Mus musculus Timp3 Metalloproteinase inhibitor 3 [P39876]

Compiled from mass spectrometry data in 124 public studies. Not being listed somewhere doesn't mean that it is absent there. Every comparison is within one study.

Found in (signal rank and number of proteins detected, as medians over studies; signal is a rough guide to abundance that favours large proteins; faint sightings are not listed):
  tenocytes [#620 of 6200 (1 study)]
  thoracic aorta [#720 of 7900 (1 study)]
  blood plasma [#280 of 760 (5 studies, 210 to 510)]
  blood serum [#350 of 950 (2 studies, 200 to 500)]
  lung fibroblasts [#1000 of 7100 (1 study)]
  NCU10K cells [#750 of 3600 (1 study)]
  lineage-negative bone marrow cells [#820 of 4000 (1 study)]
  urine [#580 of 2000 (1 study)]
  glomeruli [#1300 of 9700 (1 study)]
  nucleus pulposus [#980 of 4300 (1 study)]
  kidney glomerulus [#1400 of 8800 (1 study)]
  small mesenteric artery [#600 of 1100 (1 study)]
  pulmonary artery smooth muscle cells [#900 of 2200 (1 study)]
  lymph node fibroblastic reticular cells [#1100 of 2800 (1 study)]
  podocytes [#1500 of 5500 (2 studies, 710 to 2300)]
  ear dermis [#980 of 2000 (1 study)]
  cortical astrocytes [#1900 of 6500 (1 study)]
  TtT/GF cells [#1000 of 2000 (1 study)]
  bone marrow [#2000 of 6200 (3 studies, 1500 to 2000)]
  spleen [#2200 of 7800 (8 studies, middle half 1700 to 2800)]
  C2C12 myotubes [#1600 of 3600 (1 study)]
  lens fiber cells [#1300 of 2300 (1 study)]
  blood basophils [#1700 of 3700 (1 study)]
  bone marrow inflammatory monocytes [#2300 of 6700 (1 study)]
  cerebrospinal fluid [#1400 of 2400 (2 studies, 970 to 1800)]
  splenic red pulp macrophages [#2300 of 6400 (1 study)]
  aortic root [#1400 of 2400 (1 study)]
  embryonic fibroblasts [#2300 of 6400 (11 studies, middle half 1500 to 3900)]
  cultured microglia [#2500 of 7000 (1 study)]
  fetal liver HSPCs [#1800 of 3800 (1 study)]
  saliva [#1600 of 2700 (1 study)]
  lung [#2400 of 6200 (12 studies, middle half 1900 to 3500)]
  MEF cells [#2200 of 5100 (1 study)]
  kidney [#2500 of 6600 (11 studies, middle half 2200 to 3600)]
  kidney tubules [#2400 of 6100 (2 studies)]
  CLU177 cells [#2100 of 4100 (1 study)]
  liver sinusoidal endothelial cells [#2600 of 6500 (1 study)]
  reprogrammed hepatocytes [#2100 of 3800 (1 study)]
  superior mesenteric artery [#1700 of 2400 (1 study)]
  cardiomyocytes [#2800 of 5500 (1 study)]
  C2C12 cells [#3200 of 6100 (2 studies, 3100 to 3300)]
  NIH-3T3 cells [#3100 of 5800 (2 studies, 2300 to 3900)]
  right atrium [#3100 of 5500 (2 studies, 2900 to 3300)]
  glomerulus [#3400 of 6200 (4 studies, 1700 to 4400)]
  heart [#3300 of 5500 (3 studies, 3100 to 3700)]
  skin fibroblasts [#3400 of 5400 (1 study)]
  left atrium [#3400 of 5300 (2 studies, 3300 to 3500)]
  blood myeloid cells [#3900 of 6000 (1 study)]
  adipose tissue [#4100 of 6500 (1 study)]
  bone marrow-derived macrophages [#4300 of 7000 (2 studies, 4000 to 4600)]
  subcutaneous adipose tissue [#4800 of 8700 (1 study)]
  sciatic nerve [#4300 of 7000 (3 studies, 2900 to 4900)]
  N9 microglia [#4200 of 6300 (1 study)]
  hepatoma cells [#4900 of 8600 (1 study)]
  somites [#4800 of 7800 (1 study)]
  liver [#5100 of 8700 (2 studies, 4400 to 5700)]
  fibroblasts [#4900 of 7900 (1 study)]
  astrocytes [#4300 of 6200 (1 study)]
  visceral adipose tissue [#5200 of 8700 (1 study)]
  brown adipose tissue [#5000 of 7900 (1 study)]
  dorsal root ganglion [#5600 of 8800 (2 studies, 5300 to 5800)]
  anterior presomitic mesoderm [#5300 of 7800 (1 study)]
  thalamus [#5900 of 8800 (1 study)]

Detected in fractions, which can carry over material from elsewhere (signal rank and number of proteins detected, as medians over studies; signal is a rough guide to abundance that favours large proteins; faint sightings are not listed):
  blood serum, depleted of abundant proteins [#10 of 1700 (2 studies, 5 to 15)]
  blood plasma, extracellular vesicles [#62 of 1500 (1 study)]
  dermal fibroblasts, extracellular matrix [#26 of 250 (1 study)]
  dermal microvascular endothelial cells, extracellular vesicles [#160 of 3300 (1 study)]
  pancreatic ductal adenocarcinoma cells, integrin adhesion complexes [#100 of 420 (1 study)]
  blood serum, VLDL [#210 of 960 (1 study)]
  hepatic stellate cells, membranes [#440 of 3900 (1 study)]
  reprogrammed hepatocytes, culture medium [#390 of 1700 (1 study)]
  brain endothelial cells, culture medium [#590 of 2000 (1 study)]
  lung, extracellular vesicles [#740 of 2600 (1 study)]
  hepatic stellate cells, cytosol [#860 of 3100 (1 study)]

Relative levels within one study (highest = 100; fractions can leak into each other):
  right atrium 100, left atrium 45, right ventricle 23, left ventricle 19
  lung 100, spleen 8
  cultured microglia 100, microglia 3
  spleen 100, kidney 99, bone marrow 94, lung 51, down to large intestine 11

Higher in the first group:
  LmnaG609G/G609G progeria (Mmp13+/+) vs wild type [aortic arch of 10-week-old mice (formalin-fixed, paraffin-embedded)]: 1.9x (n=5)
  CYLD-deficient vs wild-type, day 3 of reprogramming [mouse embryonic fibroblasts and early iPSC colonies during reprogramming with Yamanaka factors]: 2.8x (n=3)
  Elp3 knockout vs control, both with 50 nM rapamycin [mouse EPP2 pancreatic cancer cells with doxycycline-induced Cas9]: 1.7x (n=5)
  50 nM rapamycin (40 h) vs DMSO in Elp3 knockout cells [mouse EPP2 pancreatic cancer cells with doxycycline-induced Cas9]: 1.6x (n=5)
  6-AN/Cys@ZIF-8 (24 h) vs untreated [mouse Hepa1-6 hepatoma cells]: 2.7x (n=4)
  4 weeks vs 1 week of age [kidney of C57BL/6J mice]: 2.9x (n=10)
  low arginine vs normal arginine medium, both with GCN2iB [mouse MBEC4 brain microvascular endothelial cells]: 4.6x (n=3)
  osmotic stress (sucrose 450 mosm/L, 24 h) vs control medium, both mock transfected [mouse embryonic fibroblast (MEF) cells]: 4.7x (n=5)
  osmotic stress (sucrose 450 mosm/L, 24 h) vs control medium, both Bpgm knockdown [mouse embryonic fibroblast (MEF) cells]: 4.4x (n=5)
  4 weeks vs 1 week of age [spleen of C57BL/6J mice]: 1.8x (n=10)
  smooth muscle-specific LRP1 knockout vs wild type [superior mesenteric artery of 14-week-old mice]: 3.1x (n=4)

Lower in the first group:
  trametinib plus nintedanib (3 days) vs untreated [secreted proteins in concentrated culture supernatant of mouse 9091 pancreatic cancer cells]: 6.7x (n=3)
  trametinib plus nintedanib (7 days) vs untreated [secreted proteins in concentrated culture supernatant of mouse 9091 pancreatic cancer cells]: 6.4x (n=3)
  sorafenib vs DMSO [C2C12 mouse myotubes]: 2.4x (n=3)
  CD3/CD28 stimulation for 48 h vs not stimulated, Foxk1 knockout [CD8+ T cells from wild-type mice]: quantified only in KO unstimulated (n=4)
  oxaliplatin (50 uM, 48 h) vs vehicle [cultured dorsal root ganglion explants of adult wild-type mice]: 1.7x (n=4)
  oxaliplatin (25 uM, 48 h) vs vehicle [cultured dorsal root ganglion explants of adult wild-type mice]: 1.6x (n=4)
  day 3 vs day 0 of reprogramming, wild-type [mouse embryonic fibroblasts and early iPSC colonies during reprogramming with Yamanaka factors]: 4.2x (n=3)
  day 3 vs day 0 of reprogramming, CYLD-deficient [mouse embryonic fibroblasts and early iPSC colonies during reprogramming with Yamanaka factors]: 1.7x (n=3)
  200 nM halofuginone (5 h) vs untreated, in eIF2α S/S cells [mouse embryonic fibroblasts with wild-type eIF2α (S/S)]: 1.4x (n=2)
  Foxn1 overexpression vs GFP control, both in normoxia [cultured mouse keratinocytes co-cultured with dermal fibroblasts]: 1.6x
  Foxn1 overexpression vs GFP control, both in hypoxia [cultured mouse keratinocytes co-cultured with dermal fibroblasts]: 1.5x
  Foxn1 overexpression in keratinocytes vs GFP control, both in normoxia [conditioned medium of cultured mouse keratinocytes co-cultured with dermal fibroblasts]: 2.8x
  hepatocyte Tsc1 knockout vs wild type [livers of adult female mice after 24 h fasting]: 1.3x (n=4)
  hepatocyte Tsc1 knockout with RagA GTP vs wild type [livers of adult female mice after 24 h fasting]: 1.6x (n=4)

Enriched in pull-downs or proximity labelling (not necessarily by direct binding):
  HDAC1-FLAG pull-down vs control pull-down [anti-FLAG pull-downs from mouse embryonic fibroblasts]: quantified only in HDAC1-FLAG (n=4)

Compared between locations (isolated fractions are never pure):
  cTECs vs mTECs [Mus musculus]: 2.6x lower (n=3)
  kidney vs liver, ZT4 [Mus musculus nuclear extract]: quantified only in Kidney ZT4 (n=3)
  kidney vs liver, ZT10 [Mus musculus nuclear extract]: quantified only in Kidney ZT10 (n=3)
  lung vs kidney [Mus musculus]: quantified only in lung (n=3)
  lung vs liver, ZT10 [Mus musculus nuclear extract]: quantified only in Lung ZT10 (n=3)
  podocytes vs endothelial cells [Mus musculus]: 1.9x higher (n=5)
  right atrium vs right ventricle [heart tissue of mice]: 3.2x higher (n=3)